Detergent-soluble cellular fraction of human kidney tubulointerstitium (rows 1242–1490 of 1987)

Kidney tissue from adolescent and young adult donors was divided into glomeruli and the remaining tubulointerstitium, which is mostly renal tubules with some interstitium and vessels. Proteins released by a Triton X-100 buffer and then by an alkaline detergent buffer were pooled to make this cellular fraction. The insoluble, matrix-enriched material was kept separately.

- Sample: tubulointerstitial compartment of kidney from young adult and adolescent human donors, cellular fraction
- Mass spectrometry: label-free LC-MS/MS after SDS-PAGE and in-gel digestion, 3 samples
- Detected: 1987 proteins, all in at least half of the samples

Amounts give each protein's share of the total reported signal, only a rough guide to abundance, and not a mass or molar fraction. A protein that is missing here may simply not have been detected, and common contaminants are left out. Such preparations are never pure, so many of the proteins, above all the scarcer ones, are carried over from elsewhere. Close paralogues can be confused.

Rank	Gene	Accession	Amount (ppm)
1242	HCCS	P53701	42
1243	CALCRL	Q16602	42
1244	GK3P	A8K8B7	42
1245	CTSC	P53634	42
1246	GAA	P10253	41
1247	ACOX3	O15254	41
1248	BRI3BP	Q8WY22	41
1249	COQ6	Q9Y2Z9	41
1250	TOMM20	Q15388	41
1251	DNPH1	O43598	41
1252	A0A087WUQ6	A0A087WUQ6	41
1253	IGHG2	Q6N093	41
1254	ARPC5	O15511	41
1255	HACD2	Q6Y1H2	40
1256	TFAM	E5KSX8	40
1257	KIAA1715	B7Z7F5	40
1258	RPS18	P62269	40
1259	BST1	Q10588	40
1260	COQ7	H3BP28	40
1261	GPR89B	B4DY51	40
1262	RHOC	Q5JR08	40
1263	A0A0J9YW13	A0A0J9YW13	40
1264	CASK	O14936	40
1265	SNRPA	P09012	40
1266	MKKS	Q9HB66	39
1267	ENPP6	Q6UWR7	39
1268	SFXN4	Q6P4A7	39
1269	GALNT2	Q10471	39
1270	EPB41L2	E9PHY5	39
1271	ATP6AP2	A0A1B0GTB0	39
1272	LSR	Q86X29	39
1273	ACSS3	A0A0B4J1R2	39
1274	SEZ6L2	A0A087WYL5	39
1275	APOC1	P02654	39
1276	GOLIM4	O00461	39
1277	PRELP	P51888	39
1278	CAPN5	Q6ZRM8	39
1279	RPL11	P62913	39
1280	APEH	P13798	38
1281	CXADR	P78310	38
1282	SPTLC2	O15270	38
1283	SLC12A7	Q9Y666	38
1284	FABP5	Q01469	38
1285	NARS	B4DN60	38
1286	RPS4X	Q96IR1	38
1287	PNPLA4	P41247	38
1288	EMC4	Q5J8M3	38
1289	SAA1	P0DJI8	38
1290	TIMM13	Q9Y5L4	38
1291	ECE1	P42892	38
1292	WDR1	Q53GN4	37
1293	GUSB	P08236	37
1294	RPL4	P36578	37
1295	BCL2	A0A1L4AQQ4	37
1296	ATP11A	P98196	37
1297	GFM1	E5KND7	37
1298	BCL2L13	Q9BXK5	37
1299	ATPAF2	Q8N5M1	37
1300	A0A0A0MRG8	A0A0A0MRG8	37
1301	CLPTM1L	G5E9Z2	37
1302	PIGT	A0A1W2PNP0	37
1303	SEC11C	K7EJQ7	37
1304	PGAM5	Q96HS1	37
1305	CPQ	Q9Y646	36
1306	MACROH2A2	Q9P0M6	36
1307	TSFM	B4DHY8	36
1308	PML	P29590	36
1309	PDP1	B3KPZ7	36
1310	HAGH	Q16775	36
1311	GDPD3	Q7L5L3	36
1312	GCDH	Q92947	36
1313	RER1	Q5T091	36
1314	EPB41L3	B3KY28	35
1315	ALG11	Q2TAA5	35
1316	ACP2	E9PHY0	35
1317	NUDT16L1	K7EIN2	35
1318	SRI	P30626	35
1319	PSMB6	P28072	35
1320	ELMOD2	Q8IZ81	35
1321	HNRNPR	Q6MZS5	35
1322	PAFAH2	Q99487	35
1323	RPL30	E5RI99	35
1324	AGPAT1	Q71VH6	35
1325	SLC27A3	Q5K4L6	35
1326	GSTT1	P30711	35
1327	POLR2E	A0A087WVZ9	35
1328	FGG	C9JEU5	35
1329	ST6GAL1	P15907	35
1330	TMEM165	Q9HC07	35
1331	SERPINB6	P35237	35
1332	TP53I11	E9PIN5	34
1333	PLA2R1	Q13018	34
1334	EFTUD2	B3KX19	34
1335	CLCNKB	A8K8H0	34
1336	CASR	P41180	34
1337	MFN1	Q8IWA4	34
1338	FAM120A	Q9NZB2	34
1339	SLC5A1	A4QPH0	34
1340	DDX17	A0A1W2PQ51	34
1341	ETHE1	A0A0S2Z580	34
1342	TTR	P02766	34
1343	GDA	Q9Y2T3	34
1344	TMEM30A	Q9NV96	33
1345	VAMP3	Q15836	33
1346	SEPTIN11	D6RER5	33
1347	SPTBN2	O15020	33
1348	CCDC90B	B2RE36	33
1349	CPM	P14384	33
1350	TXNRD2	A0A182DWF2	33
1351	UFL1	O94874	33
1352	NFIC	Q6FI30	33
1353	AGXT2	Q9BYV1	33
1354	HNRNPK	B4DUQ1	33
1355	SDCBP	G5EA09	33
1356	OSBP	P22059	33
1357	PTGS1	P23219	33
1358	MTFP1	Q9UDX5	33
1359	LYPLA1	O75608	33
1360	DPYS	Q14117	32
1361	WDFY1	Q9H8N9	32
1362	M0QZK8	M0QZK8	32
1363	MRPS22	P82650	32
1364	YWHAH	Q04917	32
1365	GOSR2	A0A1W2PRL0	32
1366	SDR39U1	Q9NRG7	32
1367	NOP58	Q9Y2X3	32
1368	RPL14	P50914	32
1369	DNAJC13	O75165	32
1370	PIGK	Q92643	32
1371	ARL15	A8K4C1	32
1372	FN3K	Q9H479	32
1373	DHCR7	A8K0D2	32
1374	CSE1L	P55060	32
1375	RCN2	Q14257	32
1376	NCCRP1	Q6ZVX7	32
1377	CCDC127	Q96BQ5	32
1378	NDUFAF4	Q9P032	32
1379	MRPL44	Q9H9J2	32
1380	UGT8	Q16880	32
1381	ARL1	F8VYN9	32
1382	SLC43A2	Q8NBW0	32
1383	SERPINB1	P30740	31
1384	PLOD3	O60568	31
1385	ITPR2	Q14571	31
1386	PNPLA6	Q8IY17	31
1387	LBP	P18428	31
1388	GLO1	Q04760	31
1389	NFKB1	P19838	31
1390	ABHD11	Q8NFV4	31
1391	NUP54	B4DRV5	31
1392	LMBRD1	Q9NUN5	31
1393	DIABLO	Q9NR28	31
1394	HRAS	P01112	31
1395	MIA2	G3V599	31
1396	HNRNPF	P52597	31
1397	GGACT	Q9BVM4	31
1398	CTSH	P09668	31
1399	NAPG	Q99747	31
1400	CCDC51	Q96ER9	31
1401	RPLP2	P05387	31
1402	DCAKD	Q8WVC6	30
1403	ATP6V1F	Q16864	30
1404	KPNB1	Q14974	30
1405	DHRSX	Q8N5I4	30
1406	HPX	P02790	30
1407	MIA3	Q5JRA6	30
1408	JAM2	H0YEX9	30
1409	PPP2CA	P67775	30
1410	HNRNPUL2-BSCL2	H3BQZ7	30
1411	MAN1A1	P33908	30
1412	AUP1	Q68CX8	30
1413	SLC67A1	A0A0J9YWM3	30
1414	ELOVL5	B4DSC2	30
1415	PNPLA8	A0A0C4DG51	30
1416	PSPC1	X6RDA4	30
1417	PROM2	Q8N271	30
1418	RPSA	P08865	30
1419	DAP3	P51398	30
1420	STXBP2	M0R0M7	29
1421	MATR3	A8MXP9	29
1422	ACIN1	Q9UKV3	29
1423	ENPP4	Q9Y6X5	29
1424	CPVL	Q9H3G5	29
1425	APRT	P07741	29
1426	LGMN	Q6I9U9	29
1427	COPB2	P35606	29
1428	PYGB	P11216	29
1429	PSMB1	P20618	29
1430	SLC25A29	Q8N8R3	29
1431	YIF1A	O95070	29
1432	HTRA2	O43464	29
1433	SLC27A1	Q6PCB7	29
1434	LANCL2	B3KTN5	29
1435	DSTN	F6RFD5	29
1436	HLA-E	P13747	28
1437	PSMA3	P25788	28
1438	GSTO1	P78417	28
1439	UBE2N	P61088	28
1440	DDX39B	Q5STU3	28
1441	VAMP7	B4DIH9	28
1442	AP1B1	Q10567	28
1443	UGT3A1	Q6NUS8	28
1444	APOA1BP	B4DP80	28
1445	SERINC1	Q9NRX5	28
1446	GPAA1	B2R6X8	28
1447	RPL27A	Q9BQQ5	28
1448	COX15	Q7KZN9	28
1449	MBLAC2	Q68D91	27
1450	HLA-DQA1	P01909	27
1451	ESD	P10768	27
1452	ENTPD1	P49961	27
1453	ABHD6	Q9BV23	27
1454	DHTKD1	Q96HY7	27
1455	CSNK1A1	D6REM4	27
1456	SYNE2	Q8WXH0	27
1457	SCPEP1	B4DP22	27
1458	BCL2L1	Q5QP56	27
1459	NAGA	P17050	27
1460	HDGF	B2RDE8	27
1461	TMEM192	Q8IY95	27
1462	CAPZA1	A8K0T9	27
1463	RCC1	P18754	27
1464	SEPT7	A0A024RA87	27
1465	ICAM2	J3QQX6	26
1466	TIMMDC1	Q9NPL8	26
1467	RAB7L1	B2R7I9	26
1468	MSMO1	Q15800	26
1469	ABCC4	O15439	26
1470	SIRT3	Q9NTG7	26
1471	EIF2S1	P05198	26
1472	GNG7	O60262	26
1473	BGN	B4DDQ2	26
1474	ECHDC1	Q9NTX5	26
1475	MESD	Q14696	26
1476	ENPP1	P22413	26
1477	CD109	Q6YHK3	26
1478	TSPAN33	Q86UF1	25
1479	TACO1	Q9BSH4	25
1480	CHMP6	I3L4A1	25
1481	TPD52L2	O43399	25
1482	TM9SF1	E9PS99	25
1483	PTBP1	A6NLN1	25
1484	TSPAN6	B4DRB0	25
1485	TPM4	B4DVY2	25
1486	YWHAG	B4DE78	25
1487	BSND	Q8WZ55	25
1488	NPC1	O15118	25
1489	SLC13A2	B4E1M6	25
1490	ACPP	A0PJ86	25